== RNA binding motif protein 7 (RBM7) in Sus scrofa ==

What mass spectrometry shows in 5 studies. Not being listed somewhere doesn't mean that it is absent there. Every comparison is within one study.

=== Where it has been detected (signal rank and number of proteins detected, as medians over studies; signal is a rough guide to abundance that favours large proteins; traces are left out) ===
  pancreas — rank 2200 of 6500 (2 studies, 1200 to 3200)
  pancreatic ductal organoids — rank 3400 of 8300 (1 study)
  granulosa cells — rank 2500 of 4300 (1 study)
  liver — rank 3800 of 5600 (1 study)